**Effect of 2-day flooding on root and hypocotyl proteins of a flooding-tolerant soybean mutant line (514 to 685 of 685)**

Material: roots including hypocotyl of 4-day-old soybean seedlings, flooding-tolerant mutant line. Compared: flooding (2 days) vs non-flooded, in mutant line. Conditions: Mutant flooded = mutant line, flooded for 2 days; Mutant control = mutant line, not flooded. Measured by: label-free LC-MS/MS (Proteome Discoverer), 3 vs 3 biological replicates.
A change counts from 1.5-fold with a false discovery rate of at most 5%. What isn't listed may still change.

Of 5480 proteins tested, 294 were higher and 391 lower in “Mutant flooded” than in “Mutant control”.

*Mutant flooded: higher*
  GLYMA_03G207500 – 60S ribosomal protein L21 — 1.6x, 3/3 agree
  LOC100784817 – Epimerase domain-containing protein — 1.6x, 3/3 agree
  C6TFN8 – S1 motif domain-containing protein — 1.6x, 3/3 agree
  LOC100795507 – 60S ribosomal protein L36 — 1.6x, 3/3 agree
  LOC100799217 – Uncharacterized protein — 1.6x, 3/3 agree
  GLYMA_12G182800 – Uncharacterized protein — 1.6x, 3/3 agree
  GLYMA_08G050100 – T-complex protein 1 subunit delta — 1.6x, 3/3 agree
  LOC100305705 – Histone H2A — 1.6x, 3/3 agree
  LOC100796541 – Glucose-6-phosphate 1-dehydrogenase — 1.6x, 3/3 agree
  LOC100790371 – Pyruvate kinase — 1.6x, 3/3 agree
  copz1 – Coatomer subunit zeta — 1.6x, 3/3 agree
  LOC100803145 – Nuclear pore complex protein NUP35 — 1.6x, 3/3 agree
  LOC100800540 – Outer envelope pore protein 16-2, chloroplastic — 1.6x, 3/3 agree
  LOC100776524 – Calreticulin — 1.6x, 3/3 agree
  LOC100305517 – Glutaredoxin domain-containing protein — 1.6x, 3/3 agree
  LOC100527604 – Outer envelope membrane protein 7 — 1.6x, 3/3 agree
  LOC100820273 – Glycosyltransferase — 1.6x, 3/3 agree
  LOC100791220 – Protein kinase domain-containing protein — 1.6x, 3/3 agree
  LOC100807342 – Glyceraldehyde-3-phosphate dehydrogenase — 1.6x, 3/3 agree
  LOC100798680 – Cell division cycle protein 48 homolog — 1.6x, 3/3 agree
  GLYMA_04G012400 – Usp domain-containing protein — 1.6x, 3/3 agree
  LOC100305847 – Uncharacterized protein — 1.6x, 3/3 agree
  LOC100815506 – Nop domain-containing protein — 1.6x, 3/3 agree
  LOC100812251 – PMEI domain-containing protein — 1.6x, 3/3 agree
  GLYMA_08G230100 – Bet_v_1 domain-containing protein — 1.6x, 3/3 agree
  PNC1 – Peroxisomal adenine nucleotide carrier 1 — 1.6x, 3/3 agree
  HSP70 – Heat shock 70 kDa protein — 1.5x, 3/3 agree
  LOC100818066 – Flavin-containing monooxygenase — 1.5x, 3/3 agree
  O23958 – Metallothionein-II protein — 1.5x, 3/3 agree
  C6T2R8 – glutathione transferase — 1.5x, 3/3 agree
  LOC100818493 – BolA-like protein — 1.5x, 3/3 agree
  LOC100798067 – Phosphatidylethanolamine-binding protein — 1.5x, 3/3 agree
  LOC100792444 – Maf-like protein — 1.5x, 3/3 agree
  LOC100784234 – 4-coumarate--CoA ligase-like 9 — 1.5x, 3/3 agree
  LOC100810722 – Uncharacterized protein — 1.5x, 3/3 agree
  C6SVD3 – Peptidylprolyl isomerase — 1.5x, 3/3 agree
  LOC100788478 – AAA domain-containing protein — 1.5x, 3/3 agree
  LOC100803908 – GBF-interacting protein 1 N-terminal domain-containing protein — 1.5x, 3/3 agree
  GLYMA_09G061000 – Ribosomal protein L30 ferredoxin-like fold domain-containing protein — 1.5x, 3/3 agree
  LOC100788164 – Aspartate--tRNA ligase — 1.5x, 3/3 agree
  LOC100803464 – LanC-like protein GCL2 — 1.5x, 3/3 agree
  LOC100794313 – Formate dehydrogenase, mitochondrial — 1.5x, 3/3 agree
  LOC100809773 – Heat shock 70 kDa protein 8 — 1.5x, 3/3 agree
  LOC100814878 – Zinc finger ZPR1-type domain-containing protein — 1.5x, 3/3 agree

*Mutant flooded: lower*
  LOC100789254 – Mannan endo-1,4-beta-mannosidase — 1.9x, 3/3 agree
  LOC100799931 – Purple acid phosphatase — 1.9x, 3/3 agree
  LOC100789240 – Peptidase A1 domain-containing protein — 1.9x, 3/3 agree
  LOC100806482 – Glyceraldehyde-3-phosphate dehydrogenase — 1.9x, 3/3 agree
  LOC100816312 – Methyltransferase PMT26 — 1.9x, 3/3 agree
  PDH – Proline dehydrogenase — 1.9x, 3/3 agree
  LOC100794284 – Subtilisin-like protease — 1.9x, 3/3 agree
  GLYMA_09G134500 – C2 domain-containing protein — 1.9x, 3/3 agree
  LOC100802026 – Protein GPR107 — 1.9x, 3/3 agree
  LOC100800560 – Gnk2-homologous domain-containing protein — 1.9x, 3/3 agree
  LOC100791692 – Plasma membrane ATPase — 1.9x, 3/3 agree
  LOC100786652 – Late embryogenesis abundant protein LEA-2 subgroup domain-containing protein — 1.9x, 3/3 agree
  GLYMA_09G273300 – Protein kinase domain-containing protein — 1.9x, 3/3 agree
  LOC100790669 – BAHD acyltransferase DCR — 1.9x, 3/3 agree
  LOC100777705 – Actin — 1.8x, 3/3 agree
  LOC100789764 – Phospho-2-dehydro-3-deoxyheptonate aldolase — 1.8x, 3/3 agree
  GLYMA_09G281900 – Isoliquiritigenin 2'-O-methyltransferase — 1.8x, 3/3 agree
  LOC100788844 – Beta-fructofuranosidase — 1.8x, 3/3 agree
  LOC100816678 – GH10 domain-containing protein — 1.8x, 3/3 agree
  LOC100305549 – Kunitz trypsin inhibitor — 1.8x, 3/3 agree
  GLYMA_11G170300 – Asparagine synthetase [glutamine-hydrolyzing] — 1.8x, 3/3 agree
  LOC100791976 – MFS domain-containing protein — 1.8x, 3/3 agree
  LOC100797652 – Tubulin beta chain — 1.8x, 3/3 agree
  LOC100806631 – Exostosin domain-containing protein — 1.8x, 3/3 agree
  LOC100791669 – SNARE-interacting protein KEULE — 1.8x, 3/3 agree
  LOC100789772 – O-fucosyltransferase family protein — 1.8x, 3/3 agree
  LOC100797670 – Uncharacterized protein — 1.8x, 3/3 agree
  GLYMA_05G103600 – Peroxidase — 1.8x, 3/3 agree
  LOC100815100 – TPR_REGION domain-containing protein — 1.8x, 3/3 agree
  LOC100807062 – O-fucosyltransferase family protein — 1.8x, 3/3 agree
  LOC100816644 – CMP/dCMP-type deaminase domain-containing protein — 1.8x, 3/3 agree
  LOC100788630 – Peptidase A1 domain-containing protein — 1.8x, 3/3 agree
  LOC100777446 – WEB family protein — 1.8x, 3/3 agree
  C6T225 – Uncharacterized protein — 1.8x, 3/3 agree
  LOC100780597 – Transket_pyr domain-containing protein — 1.8x, 3/3 agree
  LOC100792693 – Protein LIKE COV 2 — 1.8x, 3/3 agree
  LOC100777586 – Methyltransferase PMT26 — 1.8x, 3/3 agree
  GLYMA_08G061200 – NAD(P)H dehydrogenase (quinone) — 1.8x, 3/3 agree
  LOC100805158 – Transmembrane 9 superfamily member — 1.8x, 3/3 agree
  ADR6 – ADR6 protein — 1.8x, 3/3 agree
  LOC100783609 – Fn3_like domain-containing protein — 1.8x, 3/3 agree
  LOC100814521 – Delta(24)-sterol reductase — 1.8x, 3/3 agree
  LOC100815182 – V-type proton ATPase proteolipid subunit — 1.8x, 3/3 agree
  LOC100813879 – O-fucosyltransferase family protein — 1.8x, 3/3 agree
  GLYMA_16G045000 – Xyloglucan endotransglucosylase/hydrolase — 1.8x, 3/3 agree
  LOC100804422 – Plasma membrane ATPase — 1.8x, 3/3 agree
  LOC100803587 – Peptidase_M28 domain-containing protein — 1.7x, 3/3 agree
  GLYMA_20G188000 – Cytochrome P450 77A3 — 1.7x, 3/3 agree
  GLYMA_08G152800 – LRRNT_2 domain-containing protein — 1.7x, 3/3 agree
  LOC100784504 – RING-type E3 ubiquitin transferase — 1.7x, 3/3 agree
  LOC100811537 – Flavin-containing monooxygenase — 1.7x, 3/3 agree
  LOC100777558 – PKS_ER domain-containing protein — 1.7x, 3/3 agree
  LOC100817430 – Cas1_AcylT domain-containing protein — 1.7x, 3/3 agree
  LOC100807012 – Heparanase-like protein 1 — 1.7x, 3/3 agree
  C6TDP2 – Longin domain-containing protein — 1.7x, 3/3 agree
  LOC100786801 – Glycosyltransferase STELLO1 — 1.7x, 3/3 agree
  LOC100780323 – Protein kinase domain-containing protein — 1.7x, 3/3 agree
  ALDH2B8 – Aldedh domain-containing protein — 1.7x, 3/3 agree
  LOC100805310 – Chlorophyll a-b binding protein, chloroplastic — 1.7x, 3/3 agree
  LOC100791799 – Delta(24)-sterol reductase — 1.7x, 3/3 agree
  LOC100785173 – Microtubule-associated protein 70-2 — 1.7x, 3/3 agree
  LOC100779224 – Endo-1,3(4)-beta-glucanase — 1.7x, 3/3 agree
  LOC100810626 – Neutral ceramidase — 1.7x, 3/3 agree
  Q39828 – Dynamin-related protein 5A — 1.7x, 3/3 agree
  GLYMA_14G061500 – Uncharacterized protein — 1.7x, 3/3 agree
  LOC100803802 – WEB family protein — 1.7x, 3/3 agree
  LOC100805275 – Sulfate adenylyltransferase — 1.7x, 3/3 agree
  AGO5 – Argonaute 5 — 1.7x, 3/3 agree
  sEPa2 – Peroxidase — 1.7x, 3/3 agree
  LOC100787208 – HP domain-containing protein — 1.7x, 3/3 agree
  LOC100812316 – non-specific serine/threonine protein kinase — 1.7x, 3/3 agree
  LOC100818098 – Beta-galactosidase — 1.7x, 3/3 agree
  LOC100788069 – Methyltransferase — 1.7x, 3/3 agree
  LOC100808669 – SMK-1 domain-containing protein — 1.7x, 3/3 agree
  GLYMA_12G134800 – Phytocyanin domain-containing protein — 1.7x, 3/3 agree
  LOC100793489 – SGL domain-containing protein — 1.7x, 3/3 agree
  LOC100809783 – Aminotran_1_2 domain-containing protein — 1.7x, 3/3 agree
  GLYMA_10G042000 – Uncharacterized protein — 1.7x, 3/3 agree
  LOC100806987 – NAB domain-containing protein — 1.7x, 3/3 agree
  LOC100778103 – Pept_C1 domain-containing protein — 1.7x, 3/3 agree
  GLYMA_05G163400 – Lipase_GDSL domain-containing protein — 1.7x, 3/3 agree
  C6TNJ3 – S-adenosylmethionine synthase — 1.7x, 3/3 agree
  LOC100527407 – DUF1068 domain-containing protein — 1.7x, 3/3 agree
  C6TFS5 – Rieske domain-containing protein — 1.6x, 3/3 agree
  LOC100803121 – Uncharacterized protein — 1.6x, 3/3 agree
  LOC100817933 – Myosin-12 — 1.6x, 3/3 agree
  GLYMA_02G016400 – Endoglucanase — 1.6x, 3/3 agree
  LOC100791934 – Calcium-transporting ATPase — 1.6x, 3/3 agree
  CYP72A67 – Cytochrome P450 monooxygenase — 1.6x, 3/3 agree
  LOC100783780 – SRP54 domain-containing protein — 1.6x, 3/3 agree
  GLYMA_07G193600 – Tyrosinase copper-binding domain-containing protein — 1.6x, 3/3 agree
  LOC100818900 – C2 domain-containing protein — 1.6x, 3/3 agree
  GLYMA_11G047400 – Uncharacterized protein — 1.6x, 3/3 agree
  LOC100812819 – TFIIS N-terminal domain-containing protein — 1.6x, 3/3 agree
  LOC100797201 – RING-type E3 ubiquitin transferase — 1.6x, 3/3 agree
  C6TKD0 – Fe2OG dioxygenase domain-containing protein — 1.6x, 3/3 agree
  2ODDC23 – Homoarginine-6-hydroxylase 2-ODD-C23 — 1.6x, 3/3 agree
  LOC100778616 – L-gulonolactone oxidase — 1.6x, 3/3 agree
  GLYMA_09G126300 – Pyruvate kinase — 1.6x, 3/3 agree
  GLYMA_01G245700 – J domain-containing protein — 1.6x, 3/3 agree
  LOC100784806 – Oxygen-evolving enhancer protein 2 — 1.6x, 3/3 agree
  LOC100778677 – Uncharacterized protein — 1.6x, 3/3 agree
  PIP1-10 – Uncharacterized protein — 1.6x, 3/3 agree
  LOC100809530 – NAD(P)H dehydrogenase (quinone) — 1.6x, 3/3 agree
  LOC100816880 – Lipoxygenase — 1.6x, 3/3 agree
  GLYMA_01G026700 – Aminotran_1_2 domain-containing protein — 1.6x, 3/3 agree
  LOC100784963 – LEA_2 domain-containing protein — 1.6x, 3/3 agree
  LOC100779306 – Oxalate--CoA ligase — 1.6x, 3/3 agree
  GLYMA_03G185900 – Tonoplast intrinsic protein — 1.6x, 3/3 agree
  LOC100790187 – Glucose-1-phosphate adenylyltransferase — 1.6x, 3/3 agree
  LOC100819937 – Peroxidase — 1.6x, 3/3 agree
  LOC100793902 – Fe2OG dioxygenase domain-containing protein — 1.6x, 3/3 agree
  LOC102668537 – Methyltransferase — 1.6x, 3/3 agree
  LOC100305551 – Phytocyanin domain-containing protein — 1.6x, 3/3 agree
  LOC100783037 – Beta-glucosidase — 1.6x, 3/3 agree
  GLYMA_12G232900 – Cytochrome f — 1.5x, 3/3 agree
  LOC100783515 – Peptide N-acetyl-beta-D-glucosaminyl asparaginase amidase A N-terminal domain-containing protein — 1.5x, 3/3 agree
  LOC100790297 – (1->3)-beta-glucan endohydrolase — 1.5x, 3/3 agree
  LOC100804190 – LysM domain-containing protein — 1.5x, 3/3 agree
  LOC100804815 – Carboxypeptidase — 1.5x, 3/3 agree
  LOC100789402 – caffeate O-methyltransferase — 1.5x, 3/3 agree
  LOC100791919 – Amidophosphoribosyltransferase — 1.5x, 3/3 agree
  LOC100793630 – 2,4-dienoyl-CoA reductase [(3E)-enoyl-CoA-producing] — 1.5x, 3/3 agree
  LOC100500685 – NAD(P)H dehydrogenase (quinone) — 1.5x, 3/3 agree
  C6SY33 – Single-stranded DNA-binding protein — 1.5x, 3/3 agree
  GLYMA_11G141200 – NAD(P)-bd_dom domain-containing protein — 1.5x, 3/3 agree
  LOC100815624 – Ribonuclease T(2) — 1.5x, 3/3 agree
  C6TL49 – Protein kinase domain-containing protein — 1.5x, 3/3 agree